TG 18:1_18:1_26:0

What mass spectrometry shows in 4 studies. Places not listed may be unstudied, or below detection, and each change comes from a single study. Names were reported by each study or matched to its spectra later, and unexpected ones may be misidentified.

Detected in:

  liver (Mus musculus) | 2 studies
  blood plasma (Homo sapiens) | 1 study
  MIA PaCa-2 cells (Homo sapiens) | 1 study
  liver tumor (Mus musculus) | 1 study